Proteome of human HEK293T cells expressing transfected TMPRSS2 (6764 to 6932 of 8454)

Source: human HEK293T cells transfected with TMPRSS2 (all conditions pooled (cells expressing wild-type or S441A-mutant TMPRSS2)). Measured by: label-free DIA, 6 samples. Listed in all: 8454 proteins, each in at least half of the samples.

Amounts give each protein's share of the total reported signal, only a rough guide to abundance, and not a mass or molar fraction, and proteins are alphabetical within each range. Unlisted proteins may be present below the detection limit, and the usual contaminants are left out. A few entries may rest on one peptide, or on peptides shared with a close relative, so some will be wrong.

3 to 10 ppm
{"Gene": "ADAM22", "Accession": "Q9P0K1", "Description": "Disintegrin and metalloproteinase domain-containing protein 22"}
{"Gene": "ADAP1", "Accession": "O75689", "Description": "Arf-GAP with dual PH domain-containing protein 1"}
{"Gene": "AGFG2", "Accession": "O95081", "Description": "Arf-GAP domain and FG repeat-containing protein 2"}
{"Gene": "AKAP5", "Accession": "P24588", "Description": "A-kinase anchor protein 5"}
{"Gene": "AKAP7", "Accession": "Q9P0M2", "Description": "A-kinase anchor protein 7 isoform gamma"}
{"Gene": "ALAS1", "Accession": "P13196", "Description": "5-aminolevulinate synthase, non-specific, mitochondrial"}
{"Gene": "AMD1", "Accession": "P17707", "Description": "S-adenosylmethionine decarboxylase proenzyme"}
{"Gene": "AP3B2", "Accession": "Q13367", "Description": "AP-3 complex subunit beta-2"}
{"Gene": "AP5M1", "Accession": "Q9H0R1", "Description": "AP-5 complex subunit mu-1"}
{"Gene": "APOBEC3F", "Accession": "Q8IUX4", "Description": "DNA dC->dU-editing enzyme APOBEC-3F"}
{"Gene": "ARHGAP10", "Accession": "A1A4S6", "Description": "Rho GTPase-activating protein 10"}
{"Gene": "ARHGAP26", "Accession": "Q9UNA1", "Description": "Rho GTPase-activating protein 26"}
{"Gene": "ASIC1", "Accession": "P78348", "Description": "Acid-sensing ion channel 1"}
{"Gene": "ATG2A", "Accession": "Q2TAZ0", "Description": "Autophagy-related protein 2 homolog A"}
{"Gene": "ATXN7L3", "Accession": "Q14CW9", "Description": "Ataxin-7-like protein 3"}
{"Gene": "B3GALNT2", "Accession": "Q8NCR0", "Description": "UDP-GalNAc:beta-1,3-N-acetylgalactosaminyltransferase 2"}
{"Gene": "BANP", "Accession": "Q8N9N5", "Description": "Protein BANP"}
{"Gene": "BCAS4", "Accession": "Q8TDM0", "Description": "Breast carcinoma-amplified sequence 4"}
{"Gene": "C14orf119", "Accession": "Q9NWQ9", "Description": "Uncharacterized protein C14orf119"}
{"Gene": "C2CD3", "Accession": "Q4AC94", "Description": "C2 domain-containing protein 3"}
{"Gene": "C2orf49", "Accession": "Q9BVC5", "Description": "Ashwin"}
{"Gene": "C5orf63", "Accession": "A6NC05", "Description": "Glutaredoxin-like protein C5orf63"}
{"Gene": "C6orf120", "Accession": "Q7Z4R8", "Description": "UPF0669 protein C6orf120"}
{"Gene": "C8orf34", "Accession": "Q49A92", "Description": "Uncharacterized protein C8orf34"}
{"Gene": "CBY1", "Accession": "Q9Y3M2", "Description": "Protein chibby homolog 1"}
{"Gene": "CD83", "Accession": "Q01151", "Description": "CD83 antigen"}
{"Gene": "CDC6", "Accession": "Q99741", "Description": "Cell division control protein 6 homolog"}
{"Gene": "CDCA7L", "Accession": "Q96GN5", "Description": "Cell division cycle-associated 7-like protein"}
{"Gene": "CDX2", "Accession": "Q99626", "Description": "Homeobox protein CDX-2"}
{"Gene": "CEP83", "Accession": "Q9Y592", "Description": "Centrosomal protein of 83 kDa"}
{"Gene": "CERS1", "Accession": "P27544", "Description": "Ceramide synthase 1"}
{"Gene": "CLVS2", "Accession": "Q5SYC1", "Description": "Clavesin-2"}
{"Gene": "COL2A1", "Accession": "P02458", "Description": "Collagen alpha-1(II) chain"}
{"Gene": "CPEB1", "Accession": "Q9BZB8", "Description": "Cytoplasmic polyadenylation element-binding protein 1"}
{"Gene": "CREBZF", "Accession": "Q9NS37", "Description": "CREB/ATF bZIP transcription factor"}
{"Gene": "CTTNBP2", "Accession": "Q8WZ74", "Description": "Cortactin-binding protein 2"}
{"Gene": "CUL9", "Accession": "Q8IWT3", "Description": "Cullin-9"}
{"Gene": "CYP2J2", "Accession": "P51589", "Description": "Cytochrome P450 2J2"}
{"Gene": "DAPK3", "Accession": "O43293", "Description": "Death-associated protein kinase 3"}
{"Gene": "DCUN1D3", "Accession": "Q8IWE4", "Description": "DCN1-like protein 3"}
{"Gene": "DHDDS", "Accession": "Q86SQ9", "Description": "Dehydrodolichyl diphosphate synthase complex subunit DHDDS"}
{"Gene": "DPH6", "Accession": "Q7L8W6", "Description": "Diphthine--ammonia ligase"}
{"Gene": "EFCAB14", "Accession": "O75071", "Description": "EF-hand calcium-binding domain-containing protein 14"}
{"Gene": "EFHD1", "Accession": "Q9BUP0", "Description": "EF-hand domain-containing protein D1"}
{"Gene": "EFR3B", "Accession": "Q9Y2G0", "Description": "Protein EFR3 homolog B"}
{"Gene": "EGLN2", "Accession": "Q96KS0", "Description": "Prolyl hydroxylase EGLN2"}
{"Gene": "EIF2AK3", "Accession": "Q9NZJ5", "Description": "Eukaryotic translation initiation factor 2-alpha kinase 3"}
{"Gene": "ELOF1", "Accession": "P60002", "Description": "Transcription elongation factor 1 homolog"}
{"Gene": "EMILIN3", "Accession": "Q9NT22", "Description": "EMILIN-3"}
{"Gene": "ENOX2", "Accession": "Q16206", "Description": "Ecto-NOX disulfide-thiol exchanger 2"}
{"Gene": "EPHB2", "Accession": "P29323", "Description": "Ephrin type-B receptor 2"}
{"Gene": "ERCC8", "Accession": "Q13216", "Description": "DNA excision repair protein ERCC-8"}
{"Gene": "ERF", "Accession": "P50548", "Description": "ETS domain-containing transcription factor ERF"}
{"Gene": "FAM118B", "Accession": "Q9BPY3", "Description": "Protein FAM118B"}
{"Gene": "FAM204A", "Accession": "Q9H8W3", "Description": "Protein FAM204A"}
{"Gene": "FAS", "Accession": "P25445", "Description": "Tumor necrosis factor receptor superfamily member 6"}
{"Gene": "FEZ2", "Accession": "Q9UHY8", "Description": "Fasciculation and elongation protein zeta-2"}
{"Gene": "FRS2", "Accession": "Q8WU20", "Description": "Fibroblast growth factor receptor substrate 2"}
{"Gene": "GALNT4", "Accession": "Q8N4A0", "Description": "Polypeptide N-acetylgalactosaminyltransferase 4"}
{"Gene": "GKAP1", "Accession": "Q5VSY0", "Description": "G kinase-anchoring protein 1"}
{"Gene": "GLCE", "Accession": "O94923", "Description": "D-glucuronyl C5-epimerase"}
{"Gene": "GPANK1", "Accession": "O95872", "Description": "G patch domain and ankyrin repeat-containing protein 1"}
{"Gene": "GPR50", "Accession": "Q13585", "Description": "Melatonin-related receptor"}
{"Gene": "HDDC3", "Accession": "Q8N4P3", "Description": "Guanosine-3',5'-bis(diphosphate) 3'-pyrophosphohydrolase MESH1"}
{"Gene": "HOXA13", "Accession": "P31271", "Description": "Homeobox protein Hox-A13"}
{"Gene": "INPP5K", "Accession": "Q9BT40", "Description": "Inositol polyphosphate 5-phosphatase K"}
{"Gene": "IP6K1", "Accession": "Q92551", "Description": "Inositol hexakisphosphate kinase 1"}
{"Gene": "IRF3", "Accession": "Q14653", "Description": "Interferon regulatory factor 3"}
{"Gene": "IRX5", "Accession": "P78411", "Description": "Iroquois-class homeodomain protein IRX-5"}
{"Gene": "ITGA4", "Accession": "P13612", "Description": "Integrin alpha-4"}
{"Gene": "ITPRIPL2", "Accession": "Q3MIP1", "Description": "Inositol 1,4,5-trisphosphate receptor-interacting protein-like 2"}
{"Gene": "JARID2", "Accession": "Q92833", "Description": "Protein Jumonji"}
{"Gene": "JCAD", "Accession": "Q9P266", "Description": "Junctional cadherin 5-associated protein"}
{"Gene": "KANK1", "Accession": "Q14678", "Description": "KN motif and ankyrin repeat domain-containing protein 1"}
{"Gene": "KATNAL1", "Accession": "Q9BW62", "Description": "Katanin p60 ATPase-containing subunit A-like 1"}
{"Gene": "KBTBD6", "Accession": "Q86V97", "Description": "Kelch repeat and BTB domain-containing protein 6"}
{"Gene": "KCTD16/KCTD8", "Accession": "Q68DU8", "Description": "BTB/POZ domain-containing protein KCTD16"}
{"Gene": "KDM4B", "Accession": "O94953", "Description": "Lysine-specific demethylase 4B"}
{"Gene": "KIAA1217", "Accession": "Q5T5P2", "Description": "Sickle tail protein homolog"}
{"Gene": "KICS2", "Accession": "Q96MD2", "Description": "KICSTOR subunit 2"}
{"Gene": "KLF5", "Accession": "Q13887", "Description": "Krueppel-like factor 5"}
{"Gene": "KLHL41", "Accession": "O60662", "Description": "Kelch-like protein 41"}
{"Gene": "KLHL42", "Accession": "Q9P2K6", "Description": "Kelch-like protein 42"}
{"Gene": "LAMA4", "Accession": "Q16363", "Description": "Laminin subunit alpha-4"}
{"Gene": "LCA5", "Accession": "Q86VQ0", "Description": "Lebercilin"}
{"Gene": "LCMT2", "Accession": "O60294", "Description": "tRNA wybutosine-synthesizing protein 4"}
{"Gene": "LDAF1", "Accession": "Q96B96", "Description": "Lipid droplet assembly factor 1"}
{"Gene": "LDB1", "Accession": "Q86U70", "Description": "LIM domain-binding protein 1"}
{"Gene": "MED19", "Accession": "A0JLT2", "Description": "Mediator of RNA polymerase II transcription subunit 19"}
{"Gene": "METTL25", "Accession": "Q8N6Q8", "Description": "Probable methyltransferase-like protein 25"}
{"Gene": "MOB3B", "Accession": "Q86TA1", "Description": "MOB kinase activator 3B"}
{"Gene": "NACAD", "Accession": "O15069", "Description": "NAC-alpha domain-containing protein 1"}
{"Gene": "NEK3", "Accession": "P51956", "Description": "Serine/threonine-protein kinase Nek3"}
{"Gene": "OGDHL", "Accession": "Q9ULD0", "Description": "2-oxoglutarate dehydrogenase-like, mitochondrial"}
{"Gene": "OPHN1", "Accession": "O60890", "Description": "Oligophrenin-1"}
{"Gene": "ORC1", "Accession": "Q13415", "Description": "Origin recognition complex subunit 1"}
{"Gene": "OSBPL2", "Accession": "Q9H1P3", "Description": "Oxysterol-binding protein-related protein 2"}
{"Gene": "OSBPL5", "Accession": "Q9H0X9", "Description": "Oxysterol-binding protein-related protein 5"}
{"Gene": "PDE8A", "Accession": "O60658", "Description": "High affinity cAMP-specific and IBMX-insensitive 3',5'-cyclic phosphodiesterase 8A"}
{"Gene": "PDRG1", "Accession": "Q9NUG6", "Description": "p53 and DNA damage-regulated protein 1"}
{"Gene": "PFKFB3", "Accession": "Q16875", "Description": "6-phosphofructo-2-kinase/fructose-2,6-bisphosphatase 3"}
{"Gene": "PHF20", "Accession": "Q9BVI0", "Description": "PHD finger protein 20"}
{"Gene": "PHLDB3", "Accession": "Q6NSJ2", "Description": "Pleckstrin homology-like domain family B member 3"}
{"Gene": "PIAS3", "Accession": "Q9Y6X2", "Description": "E3 SUMO-protein ligase PIAS3"}
{"Gene": "PIGN", "Accession": "O95427", "Description": "GPI ethanolamine phosphate transferase 1"}
{"Gene": "PIP4P2", "Accession": "Q8N4L2", "Description": "Type 2 phosphatidylinositol 4,5-bisphosphate 4-phosphatase"}
{"Gene": "PKIA", "Accession": "P61925", "Description": "cAMP-dependent protein kinase inhibitor alpha"}
{"Gene": "PLD1", "Accession": "Q13393", "Description": "Phospholipase D1"}
{"Gene": "PLD2", "Accession": "O14939", "Description": "Phospholipase D2"}
{"Gene": "PPM1D", "Accession": "O15297", "Description": "Protein phosphatase 1D"}
{"Gene": "PPP3CC", "Accession": "P48454", "Description": "Serine/threonine-protein phosphatase 2B catalytic subunit gamma isoform"}
{"Gene": "PRKAB2", "Accession": "O43741", "Description": "5'-AMP-activated protein kinase subunit beta-2"}
{"Gene": "PSG8", "Accession": "Q9UQ74", "Description": "Pregnancy-specific beta-1-glycoprotein 8"}
{"Gene": "PTPRU", "Accession": "Q92729", "Description": "Receptor-type tyrosine-protein phosphatase U"}
{"Gene": "PXDN", "Accession": "Q92626", "Description": "Peroxidasin homolog"}
{"Gene": "R3HDM4", "Accession": "Q96D70", "Description": "R3H domain-containing protein 4"}
{"Gene": "RAMAC", "Accession": "Q9BTL3", "Description": "RNA guanine-N7 methyltransferase activating subunit"}
{"Gene": "RASSF2", "Accession": "P50749", "Description": "Ras association domain-containing protein 2"}
{"Gene": "REEP2", "Accession": "Q9BRK0", "Description": "Receptor expression-enhancing protein 2"}
{"Gene": "RFT1", "Accession": "Q96AA3", "Description": "Man(5)GlcNAc(2)-PP-dolichol translocation protein RFT1"}
{"Gene": "RFWD3", "Accession": "Q6PCD5", "Description": "E3 ubiquitin-protein ligase RFWD3"}
{"Gene": "RFX2", "Accession": "P48378", "Description": "DNA-binding protein RFX2"}
{"Gene": "RWDD4", "Accession": "Q6NW29", "Description": "RWD domain-containing protein 4"}
{"Gene": "SBF2", "Accession": "Q86WG5", "Description": "Myotubularin-related protein 13"}
{"Gene": "SDCBP", "Accession": "O00560", "Description": "Syntenin-1"}
{"Gene": "SH3BGR", "Accession": "P55822", "Description": "SH3 domain-binding glutamic acid-rich protein"}
{"Gene": "SIRT7", "Accession": "Q9NRC8", "Description": "NAD-dependent protein deacetylase sirtuin-7"}
{"Gene": "SLC10A7", "Accession": "Q0GE19", "Description": "Sodium/bile acid cotransporter 7"}
{"Gene": "SLC20A1", "Accession": "Q8WUM9", "Description": "Sodium-dependent phosphate transporter 1"}
{"Gene": "SLC25A42", "Accession": "Q86VD7", "Description": "Mitochondrial coenzyme A transporter SLC25A42"}
{"Gene": "SLC39A3", "Accession": "Q9BRY0", "Description": "Zinc transporter ZIP3"}
{"Gene": "SMIM11", "Accession": "P58511", "Description": "Small integral membrane protein 11"}
{"Gene": "SNAPC1", "Accession": "Q16533", "Description": "snRNA-activating protein complex subunit 1"}
{"Gene": "SPRYD3", "Accession": "Q8NCJ5", "Description": "SPRY domain-containing protein 3"}
{"Gene": "STARD3", "Accession": "Q14849", "Description": "StAR-related lipid transfer protein 3"}
{"Gene": "STK16", "Accession": "O75716", "Description": "Serine/threonine-protein kinase 16"}
{"Gene": "STON1", "Accession": "Q9Y6Q2", "Description": "Stonin-1"}
{"Gene": "STRIP2", "Accession": "Q9ULQ0", "Description": "Striatin-interacting protein 2"}
{"Gene": "SUCO", "Accession": "Q9UBS9", "Description": "SUN domain-containing ossification factor"}
{"Gene": "TAF1A", "Accession": "Q15573", "Description": "TATA box-binding protein-associated factor RNA polymerase I subunit A"}
{"Gene": "TANC2", "Accession": "Q9HCD6", "Description": "Protein TANC2"}
{"Gene": "TBX1", "Accession": "O43435", "Description": "T-box transcription factor TBX1"}
{"Gene": "TEAD4", "Accession": "Q15561", "Description": "Transcriptional enhancer factor TEF-3"}
{"Gene": "THAP3", "Accession": "Q8WTV1", "Description": "THAP domain-containing protein 3"}
{"Gene": "TMEM101", "Accession": "Q96IK0", "Description": "Transmembrane protein 101"}
{"Gene": "TMEM147", "Accession": "Q9BVK8", "Description": "BOS complex subunit TMEM147"}
{"Gene": "TMEM219", "Accession": "Q86XT9", "Description": "Insulin-like growth factor-binding protein 3 receptor"}
{"Gene": "TMEM30A", "Accession": "Q9NV96", "Description": "Cell cycle control protein 50A"}
{"Gene": "TNFRSF10B", "Accession": "O14763", "Description": "Tumor necrosis factor receptor superfamily member 10B"}
{"Gene": "TPGS1", "Accession": "Q6ZTW0", "Description": "Tubulin polyglutamylase complex subunit 1"}
{"Gene": "TRIM41", "Accession": "Q8WV44", "Description": "E3 ubiquitin-protein ligase TRIM41"}
{"Gene": "TRIT1", "Accession": "Q9H3H1", "Description": "tRNA dimethylallyltransferase"}
{"Gene": "TRMT112", "Accession": "Q9UI30", "Description": "Multifunctional methyltransferase subunit TRM112-like protein"}
{"Gene": "TRMT61B", "Accession": "Q9BVS5", "Description": "tRNA (adenine(58)-N(1))-methyltransferase, mitochondrial"}
{"Gene": "TROAP", "Accession": "Q12815", "Description": "Tastin"}
{"Gene": "TRPM7", "Accession": "Q96QT4", "Description": "Transient receptor potential cation channel subfamily M member 7"}
{"Gene": "ULK1", "Accession": "O75385", "Description": "Serine/threonine-protein kinase ULK1"}
{"Gene": "USP22", "Accession": "Q9UPT9", "Description": "Ubiquitin carboxyl-terminal hydrolase 22"}
{"Gene": "VEZT", "Accession": "Q9HBM0", "Description": "Vezatin"}
{"Gene": "WDTC1", "Accession": "Q8N5D0", "Description": "WD and tetratricopeptide repeats protein 1"}
{"Gene": "ZBTB12", "Accession": "Q9Y330", "Description": "Zinc finger and BTB domain-containing protein 12"}
{"Gene": "ZC3H12C", "Accession": "Q9C0D7", "Description": "Probable ribonuclease ZC3H12C"}
{"Gene": "ZFAND6", "Accession": "Q6FIF0", "Description": "AN1-type zinc finger protein 6"}
{"Gene": "ZFPL1", "Accession": "O95159", "Description": "Zinc finger protein-like 1"}
{"Gene": "ZKSCAN3", "Accession": "Q9BRR0", "Description": "Zinc finger protein with KRAB and SCAN domains 3"}
{"Gene": "ZNF273", "Accession": "Q14593", "Description": "Zinc finger protein 273"}
{"Gene": "ZNF354B", "Accession": "Q96LW1", "Description": "Zinc finger protein 354B"}
{"Gene": "ZNF688", "Accession": "P0C7X2", "Description": "Zinc finger protein 688"}
{"Gene": "ZNFX1", "Accession": "Q9P2E3", "Description": "NFX1-type zinc finger-containing protein 1"}